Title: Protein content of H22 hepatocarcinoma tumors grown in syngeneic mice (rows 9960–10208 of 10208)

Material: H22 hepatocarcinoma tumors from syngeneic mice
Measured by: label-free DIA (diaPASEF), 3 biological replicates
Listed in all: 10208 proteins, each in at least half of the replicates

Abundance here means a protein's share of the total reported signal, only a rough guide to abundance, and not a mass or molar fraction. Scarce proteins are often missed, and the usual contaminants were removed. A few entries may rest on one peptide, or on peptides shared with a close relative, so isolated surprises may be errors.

rank,symbol,protein id,protein,share (ppm),seen in
9960,Irak2,Q8CFA1,Interleukin-1 receptor-associated kinase-like 2,0.41,2/3
9961,Cldn4,O35054,Claudin-4,0.4,2/3
9962,Tmem234,Q8R1E7,Transmembrane protein 234,0.4,2/3
9963,Tnfsf12,O54907,Tumor necrosis factor ligand superfamily member 12,0.4,2/3
9964,Tet3,Q8BG87,Methylcytosine dioxygenase TET3,0.39,3/3
9965,Nfkbiz,Q9EST8,NF-kappa-B inhibitor zeta,0.39,3/3
9966,Cd79a,P11911,B-cell antigen receptor complex-associated protein alpha chain,0.39,2/3
9967,Ahsp,Q9CY02,Alpha-hemoglobin-stabilizing protein,0.39,3/3
9968,Cep120,Q7TSG1,Centrosomal protein of 120 kDa,0.39,3/3
9969,Bik,O70337,Bcl-2-interacting killer,0.39,2/3
9970,Dusp10,Q9ESS0,Dual specificity protein phosphatase 10,0.39,2/3
9971,Tnrc6c,Q3UHC0,Trinucleotide repeat-containing gene 6C protein,0.39,3/3
9972,Frem1,Q684R7,FRAS1-related extracellular matrix protein 1,0.39,2/3
9973,Senp2,Q91ZX6,Sentrin-specific protease 2,0.38,3/3
9974,Coa5,Q99M07,Cytochrome c oxidase assembly factor 5,0.38,2/3
9975,Etaa1,Q5SVT3,Ewing's tumor-associated antigen 1 homolog,0.38,3/3
9976,Phyhipl,Q8BGT8,Phytanoyl-CoA hydroxylase-interacting protein-like,0.38,2/3
9977,Acnat1,A2AKK5,Acyl-coenzyme A amino acid N-acyltransferase 1,0.38,2/3
9978,Fancm,Q8BGE5,Fanconi anemia group M protein homolog,0.38,3/3
9979,Spry1,Q9QXV9,Protein sprouty homolog 1,0.38,2/3
9980,Trim44,Q9QXA7,Tripartite motif-containing protein 44,0.37,2/3
9981,Elf4,Q9Z2U4,ETS-related transcription factor Elf-4,0.37,3/3
9982,Tctn3,Q8R2Q6,Tectonic-3,0.37,3/3
9983,Cacnb3,P54285,Voltage-dependent L-type calcium channel subunit beta-3,0.37,3/3
9984,Cflar,O35732,CASP8 and FADD-like apoptosis regulator,0.37,3/3
9985,Ppp1r16a,Q923M0,Protein phosphatase 1 regulatory subunit 16A,0.37,2/3
9986,Mlph,Q91V27,Melanophilin,0.37,2/3
9987,Siglec10,Q80ZE3,Sialic acid-binding Ig-like lectin 10,0.37,2/3
9988,Reg3g,O09049,Regenerating islet-derived protein 3-gamma,0.37,3/3
9989,Disp2,Q8CIP5,Protein dispatched homolog 2,0.37,2/3
9990,Sema6d,Q76KF0,Semaphorin-6D,0.36,3/3
9991,Evc2,Q8K1G2,Limbin,0.36,2/3
9992,Tbkbp1,A2A9T0,TANK-binding kinase 1-binding protein 1,0.36,2/3
9993,Cnih1,O35372,Protein cornichon homolog 1,0.36,2/3
9994,Egr1,P08046,Early growth response protein 1,0.36,2/3
9995,Aatk,Q80YE4,Serine/threonine-protein kinase LMTK1,0.36,2/3
9996,Arhgap28,Q8BN58,Rho GTPase-activating protein 28,0.36,2/3
9997,Deaf1,Q9Z1T5,Deformed epidermal autoregulatory factor 1 homolog,0.36,2/3
9998,Dedd,Q9Z1L3,Death effector domain-containing protein,0.36,3/3
9999,Lat2,Q9JHL0,Linker for activation of T-cells family member 2,0.36,3/3
10000,Ankrd33b,Q3U0L2,Ankyrin repeat domain-containing protein 33B,0.36,3/3
10001,Inmt,P40936,Indolethylamine N-methyltransferase,0.36,2/3
10002,Slc39a4,Q78IQ7,Zinc transporter ZIP4,0.35,3/3
10003,Epb41l4a,P52963,Band 4.1-like protein 4A,0.35,2/3
10004,Mr1,Q8HWB0,Major histocompatibility complex class I-related protein 1,0.35,2/3
10005,G2e3,Q5RJY2,G2/M phase-specific E3 ubiquitin-protein ligase,0.35,3/3
10006,Csf1,P07141,Macrophage colony-stimulating factor 1,0.35,2/3
10007,Cer1,O55233,Cerberus,0.35,2/3
10008,Abhd3,Q91ZH7,Phospholipase ABHD3,0.34,2/3
10009,Mapk6,Q61532,Mitogen-activated protein kinase 6,0.34,3/3
10010,Chst2,Q80WV3,Carbohydrate sulfotransferase 2,0.34,2/3
10011,Cttnbp2,B9EJA2,Cortactin-binding protein 2,0.34,2/3
10012,Cemip,Q8BI06,Cell migration-inducing and hyaluronan-binding protein,0.34,3/3
10013,Abca17,E9PX95,ATP-binding cassette sub-family A member 17,0.34,3/3
10014,Tmem132a,Q922P8,Transmembrane protein 132A,0.33,3/3
10015,Acvr1b,Q61271,Activin receptor type-1B,0.33,3/3
10016,Gapt,Q8CB93,Protein GAPT,0.33,3/3
10017,Heph,Q9Z0Z4,Hephaestin,0.33,3/3
10018,Plp1,P60202,Myelin proteolipid protein,0.33,2/3
10019,Pimreg,Q8BFY7,Protein PIMREG,0.33,3/3
10020,Sbspon,Q3UPR9,Somatomedin-B and thrombospondin type-1 domain-containing protein,0.33,3/3
10021,Mctp2,Q5RJH2,Multiple C2 and transmembrane domain-containing protein 2,0.32,3/3
10022,Rsad1,Q5SUV1,"Radical S-adenosyl methionine domain-containing protein 1, mitochondrial",0.32,2/3
10023,St6gal1,Q64685,"Beta-galactoside alpha-2,6-sialyltransferase 1",0.32,2/3
10024,Zc3h6,Q8BYK8,Zinc finger CCCH domain-containing protein 6,0.32,3/3
10025,Tle6,Q9WVB3,Transducin-like enhancer protein 6,0.32,2/3
10026,Nupr1,Q9WTK0,Nuclear protein 1,0.32,3/3
10027,Gypa,P14220,Glycophorin-A,0.31,3/3
10028,Kctd21,Q3URF8,BTB/POZ domain-containing protein KCTD21,0.31,3/3
10029,Obscn,A2AAJ9,Obscurin,0.31,3/3
10030,Prkcq,Q02111,Protein kinase C theta type,0.31,2/3
10031,Plcl1,Q3USB7,Inactive phospholipase C-like protein 1,0.31,3/3
10032,Cst7,O89098,Cystatin-F,0.31,3/3
10033,Themis,Q8BGW0,Protein THEMIS,0.31,2/3
10034,Pck1,Q9Z2V4,"Phosphoenolpyruvate carboxykinase, cytosolic [GTP]",0.31,2/3
10035,Gnb1l,Q9EQ15,Guanine nucleotide-binding protein subunit beta-like protein 1,0.3,2/3
10036,Zbtb17,Q60821,Zinc finger and BTB domain-containing protein 17,0.3,3/3
10037,Syce2,Q505B8,Synaptonemal complex central element protein 2,0.3,3/3
10038,Sh2d5,Q8JZW5,SH2 domain-containing protein 5,0.29,3/3
10039,Ubn1,Q4G0F8,Ubinuclein-1,0.29,3/3
10040,Pclaf,Q9CQX4,PCNA-associated factor,0.29,2/3
10041,Cebpd,Q00322,CCAAT/enhancer-binding protein delta,0.29,2/3
10042,Bmper,Q8CJ69,BMP-binding endothelial regulator protein,0.29,3/3
10043,A2m,Q6GQT1,Alpha-2-macroglobulin-P,0.29,3/3
10044,Tef,Q9JLC6,Thyrotroph embryonic factor,0.29,3/3
10045,Abcg3,Q99P81,ATP-binding cassette sub-family G member 3,0.28,2/3
10046,Slc67a1,Q78KK3,Solute carrier family 22 member 18,0.28,3/3
10047,Amy2a5,P00688,Pancreatic alpha-amylase 2a5,0.28,3/3
10048,Zfp1,P08042,Zinc finger protein 1,0.28,3/3
10049,Poli,Q6R3M4,DNA polymerase iota,0.28,2/3
10050,Nfe2l1,Q61985,Endoplasmic reticulum membrane sensor NFE2L1,0.28,2/3
10051,Sulf2,Q8CFG0,Extracellular sulfatase Sulf-2,0.28,2/3
10052,Znf445,Q8R2V3,Zinc finger protein 445,0.28,2/3
10053,Lrch2,Q3UMG5,Leucine-rich repeat and calponin homology domain-containing protein 2,0.28,2/3
10054,Epha3,P29319,Ephrin type-A receptor 3,0.28,3/3
10055,Kcnt1,Q6ZPR4,Potassium channel subfamily T member 1,0.28,3/3
10056,Syt1,P46096,Synaptotagmin-1,0.27,2/3
10057,Nr1h3,Q9Z0Y9,Oxysterols receptor LXR-alpha,0.27,3/3
10058,Ptp4a3,Q9D658,Protein tyrosine phosphatase type IVA 3,0.27,2/3
10059,Mogat2,Q80W94,2-acylglycerol O-acyltransferase 2,0.27,2/3
10060,Nrip2,Q9JHR9,Nuclear receptor-interacting protein 2,0.27,2/3
10061,Inpp5j,P59644,"Phosphatidylinositol 4,5-bisphosphate 5-phosphatase A",0.27,3/3
10062,Tmem51,Q99LG1,Transmembrane protein 51,0.26,2/3
10063,Snai1,Q02085,Zinc finger protein SNAI1,0.26,2/3
10064,Nrif2,Q921B4,Neurotrophin receptor-interacting factor 2,0.26,3/3
10065,Amdhd1,Q9DBA8,Probable imidazolonepropionase,0.26,2/3
10066,Mcm9,Q2KHI9,DNA helicase MCM9,0.26,3/3
10067,Slc4a4,O88343,Electrogenic sodium bicarbonate cotransporter 1,0.26,3/3
10068,B3gnt9,Q8VI16,"UDP-GlcNAc:betaGal beta-1,3-N-acetylglucosaminyltransferase 9",0.26,2/3
10069,Rbak,Q8BQC8,RB-associated KRAB zinc finger protein,0.25,3/3
10070,Cntnap2,Q9CPW0,Contactin-associated protein-like 2,0.25,2/3
10071,Adcy4,Q91WF3,Adenylate cyclase type 4,0.25,3/3
10072,Tmem47,Q9JJG6,Transmembrane protein 47,0.25,3/3
10073,Klhl2,Q8JZP3,Kelch-like protein 2,0.24,2/3
10074,Slc4a11,A2AJN7,Solute carrier family 4 member 11,0.24,3/3
10075,Snap91,Q61548,Clathrin coat assembly protein AP180,0.24,2/3
10076,Ptprt,Q99M80,Receptor-type tyrosine-protein phosphatase T,0.24,2/3
10077,Zfp60,P16374,Zinc finger protein 60,0.24,3/3
10078,Mmp23,O88676,Matrix metalloproteinase-23,0.24,3/3
10079,IGHE,P06336,Immunoglobulin heavy constant epsilon,0.24,2/3
10080,Ccser2,Q3UHI0,Serine-rich coiled-coil domain-containing protein 2,0.24,2/3
10081,Lcor,Q6ZPI3,Ligand-dependent corepressor,0.24,3/3
10082,Vegfd,P97946,Vascular endothelial growth factor D,0.23,2/3
10083,Ppp1r3f,Q9JIG4,Protein phosphatase 1 regulatory subunit 3F,0.23,3/3
10084,Kcp,Q3U492,Kielin/chordin-like protein,0.23,2/3
10085,Dapk2,Q8VDF3,Death-associated protein kinase 2,0.23,2/3
10086,Cacng1,O70578,Voltage-dependent calcium channel gamma-1 subunit,0.22,2/3
10087,Vil1,Q62468,Villin-1,0.22,2/3
10088,Cntln,A2AM05,Centlein,0.22,2/3
10089,Jam2,Q9JI59,Junctional adhesion molecule B,0.22,2/3
10090,Vmn2r26,Q6TAC4,Vomeronasal type-2 receptor 26,0.22,2/3
10091,Fat2,Q5F226,Protocadherin Fat 2,0.22,2/3
10092,Dnajb5,O89114,DnaJ homolog subfamily B member 5,0.22,2/3
10093,Chrnb3,Q8BMN3,Neuronal acetylcholine receptor subunit beta-3,0.22,2/3
10094,Hivep1,Q03172,Zinc finger protein 40,0.22,2/3
10095,Pdik1l,Q8QZR7,Serine/threonine-protein kinase PDIK1L,0.22,3/3
10096,Cyp2u1,Q9CX98,Cytochrome P450 2U1,0.21,2/3
10097,Il1rl2,Q9ERS7,Interleukin-1 receptor-like 2,0.21,2/3
10098,E2f8,Q58FA4,Transcription factor E2F8,0.21,2/3
10099,Adgrl3,Q80TS3,Adhesion G protein-coupled receptor L3,0.21,2/3
10100,Sgca,P82350,Alpha-sarcoglycan,0.21,3/3
10101,Cd320,Q9Z1P5,CD320 antigen,0.21,3/3
10102,Zbtb3,Q91X45,Zinc finger and BTB domain-containing protein 3,0.21,2/3
10103,Laptm5,Q61168,Lysosomal-associated transmembrane protein 5,0.2,2/3
10104,Prex2,Q3LAC4,"Phosphatidylinositol 3,4,5-trisphosphate-dependent Rac exchanger 2 protein",0.2,3/3
10105,Ikzf2,P81183,Zinc finger protein Helios,0.2,3/3
10106,Kcnk18,Q6VV64,Potassium channel subfamily K member 18,0.2,3/3
10107,Gpatch2,Q7TQC7,G patch domain-containing protein 2,0.2,2/3
10108,Lcorl,Q3U285,Ligand-dependent nuclear receptor corepressor-like protein,0.2,3/3
10109,Homez,Q80W88,Homeobox and leucine zipper protein Homez,0.2,3/3
10110,Olfm1,O88998,Noelin,0.2,3/3
10111,Cnr2,P47936,Cannabinoid receptor 2,0.2,2/3
10112,Eaf2,Q91ZD6,ELL-associated factor 2,0.2,3/3
10113,Zdhhc9,P59268,Palmitoyltransferase ZDHHC9,0.19,3/3
10114,Drd4,P51436,D(4) dopamine receptor,0.19,2/3
10115,Unc5a,Q8K1S4,Netrin receptor UNC5A,0.19,2/3
10116,Kiaa0232,Q80U59,Uncharacterized protein KIAA0232,0.19,2/3
10117,Itgae,Q60677,Integrin alpha-E,0.19,3/3
10118,Ucp2,P70406,Dicarboxylate carrier UCP2,0.19,3/3
10119,Fut10,Q5F2L2,GDP-fucose protein O-fucosyltransferase 3,0.19,3/3
10120,Snn,P61807,Stannin,0.19,2/3
10121,Nek8,Q91ZR4,Serine/threonine-protein kinase Nek8,0.19,2/3
10122,Atp5mc1,Q9CR84,"ATP synthase F(0) complex subunit C1, mitochondrial",0.19,3/3
10123,Tyrobp,O54885,TYRO protein tyrosine kinase-binding protein,0.18,3/3
10124,Nrip1,Q8CBD1,Nuclear receptor-interacting protein 1,0.18,3/3
10125,Maml1,Q6T264,Mastermind-like protein 1,0.18,3/3
10126,Zfp54,E9PW05,Zinc finger protein 54,0.18,3/3
10127,Dqx1,Q924H9,ATP-dependent RNA helicase homolog DQX1,0.18,2/3
10128,Entr1,A2AIW0,Endosome-associated-trafficking regulator 1,0.18,2/3
10129,Ednrb,P48302,Endothelin receptor type B,0.18,2/3
10130,Naa60,Q9DBU2,N-alpha-acetyltransferase 60,0.18,3/3
10131,Osbpl10,S4R1M9,Oxysterol-binding protein-related protein 10,0.18,2/3
10132,Znf235,Q61116,Zinc finger protein 235,0.18,2/3
10133,Gipc3,Q8R5M0,PDZ domain-containing protein GIPC3,0.17,2/3
10134,Q9CRW3,Q9CRW3,UPF0538 protein C2orf76 homolog,0.17,2/3
10135,Ccdc82,Q6PG04,Coiled-coil domain-containing protein 82,0.17,2/3
10136,Ctnna3,Q65CL1,Catenin alpha-3,0.17,3/3
10137,Ak5,Q920P5,Adenylate kinase isoenzyme 5,0.17,2/3
10138,Hlx,Q61670,H2.0-like homeobox protein,0.17,3/3
10139,Smoc2,Q8CD91,SPARC-related modular calcium-binding protein 2,0.17,2/3
10140,Ptpn22,P29352,Tyrosine-protein phosphatase non-receptor type 22,0.17,2/3
10141,Zik1,Q80YP6,Zinc finger protein interacting with ribonucleoprotein K,0.16,2/3
10142,Abca13,Q5SSE9,ATP-binding cassette sub-family A member 13,0.16,2/3
10143,Il2rb,P16297,Interleukin-2 receptor subunit beta,0.16,2/3
10144,Armcx2,Q6A058,Armadillo repeat-containing X-linked protein 2,0.15,2/3
10145,Kiaa0753,Q6A000,Protein moonraker,0.15,2/3
10146,Ogfrl1,Q8VE52,Opioid growth factor receptor-like protein 1,0.15,3/3
10147,Eps8l3,Q91WL0,Epidermal growth factor receptor kinase substrate 8-like protein 3,0.15,2/3
10148,Sytl4,Q9R0Q1,Synaptotagmin-like protein 4,0.15,2/3
10149,Vstm4,T1NXB5,V-set and transmembrane domain-containing protein 4,0.14,2/3
10150,Fat4,Q2PZL6,Protocadherin Fat 4,0.14,2/3
10151,Ecscr,Q3TZW0,Endothelial cell-specific chemotaxis regulator,0.14,3/3
10152,Znf76,Q8BMU0,Zinc finger protein 76,0.14,2/3
10153,Crabp2,P22935,Cellular retinoic acid-binding protein 2,0.13,2/3
10154,Lsr,Q99KG5,Lipolysis-stimulated lipoprotein receptor,0.13,3/3
10155,Palb2,Q3U0P1,Partner and localizer of BRCA2,0.13,2/3
10156,Nwd1,A6H603,NACHT domain- and WD repeat-containing protein 1,0.13,2/3
10157,Rsc1a1,Q9ER99,Regulatory solute carrier protein family 1 member 1,0.13,2/3
10158,Mup17,B5X0G2,Major urinary protein 17,0.13,3/3
10159,Lfng,O09010,"Beta-1,3-N-acetylglucosaminyltransferase lunatic fringe",0.13,2/3
10160,Zfp14,P10755,Zinc finger protein 14,0.13,3/3
10161,Shroom1,Q5SX79,Protein Shroom1,0.13,2/3
10162,Sytl2,Q99N50,Synaptotagmin-like protein 2,0.13,2/3
10163,Creb3l2,Q8BH52,Cyclic AMP-responsive element-binding protein 3-like protein 2,0.13,2/3
10164,Slc22a15,Q504N2,Solute carrier family 22 member 15,0.12,2/3
10165,Gpc3,Q8CFZ4,Glypican-3,0.12,3/3
10166,Zfpm2,Q8CCH7,Zinc finger protein ZFPM2,0.12,2/3
10167,Boc,Q6AZB0,Brother of CDO,0.12,2/3
10168,Slc16a6,B1AT66,Monocarboxylate transporter 7,0.12,2/3
10169,Ggt7,Q99JP7,Glutathione hydrolase 7,0.12,2/3
10170,Hus1b,Q8K572,Checkpoint protein HUS1B,0.11,2/3
10171,Rhobtb2/Rhobtb1,Q91V93,Rho-related BTB domain-containing protein 2,0.11,2/3
10172,Cxcr3,O88410,C-X-C chemokine receptor type 3,0.11,3/3
10173,Syn1,O88935,Synapsin-1,0.11,2/3
10174,Tp63,O88898,Tumor protein 63,0.11,2/3
10175,Cd3g,P11942,T-cell surface glycoprotein CD3 gamma chain,0.11,2/3
10176,Znf436,Q8BPP0,Zinc finger protein 436,0.1,3/3
10177,Bend4,P86174,BEN domain-containing protein 4,0.1,2/3
10178,Lrrc24,Q8BHA1,Leucine-rich repeat-containing protein 24,0.1,3/3
10179,Q9D8L0,Q9D8L0,Uncharacterized protein C11orf52 homolog,0.098,3/3
10180,Lrfn4,Q80XU8,Leucine-rich repeat and fibronectin type-III domain-containing protein 4,0.097,2/3
10181,Gdf2,Q9WV56,Growth/differentiation factor 2,0.094,2/3
10182,Pappa,Q8R4K8,Pappalysin-1,0.086,3/3
10183,Chst15,Q91XQ5,Carbohydrate sulfotransferase 15,0.086,2/3
10184,Has2,P70312,Hyaluronan synthase 2,0.084,2/3
10185,Acsbg1,Q99PU5,Long-chain-fatty-acid--CoA ligase ACSBG1,0.084,3/3
10186,Slc24a4,Q8CGQ8,Sodium/potassium/calcium exchanger 4,0.081,3/3
10187,Cpeb2,Q812E0,Cytoplasmic polyadenylation element-binding protein 2,0.08,2/3
10188,Ctsf,Q9R013,Cathepsin F,0.078,2/3
10189,Wbp1l,Q8BGW2,WW domain binding protein 1-like,0.073,2/3
10190,Zg16,Q8K0C5,Zymogen granule membrane protein 16,0.073,2/3
10191,Clcn2,Q9R0A1,Chloride channel protein 2,0.071,2/3
10192,Dnai3,B2RY71,Dynein axonemal intermediate chain 3,0.071,3/3
10193,Cela1,Q91X79,Chymotrypsin-like elastase family member 1,0.065,2/3
10194,Tekt2,Q922G7,Tektin-2,0.063,3/3
10195,Caprin2,Q05A80,Caprin-2,0.062,2/3
10196,Cmc4,Q61908,Cx9C motif-containing protein 4,0.057,3/3
10197,Pcnx1,Q9QYC1,Pecanex-like protein 1,0.053,3/3
10198,Dyrk1b,Q9Z188,Dual specificity tyrosine-phosphorylation-regulated kinase 1B,0.052,2/3
10199,Slc1a2,P43006,Excitatory amino acid transporter 2,0.052,2/3
10200,Or5j3,Q8VGR8,Olfactory receptor 5J3,0.038,2/3
10201,Lzts3,A2AHG0,Leucine zipper putative tumor suppressor 3,0.035,2/3
10202,Xk,Q9QXY7,Endoplasmic reticulum membrane adapter protein XK,0.032,2/3
10203,Fam53a,E9PV82,Protein FAM53A,0.03,2/3
10204,Hoxc10,P31257,Homeobox protein Hox-C10,0.03,2/3
10205,Nell2,Q61220,Protein kinase C-binding protein NELL2,0.025,2/3
10206,Znf423,Q80TS5,Zinc finger protein 423,0.023,2/3
10207,Csdc2,Q91YQ3,Cold shock domain-containing protein C2,0.022,2/3
10208,Tyrp1,P07147,"5,6-dihydroxyindole-2-carboxylic acid oxidase",0.02,2/3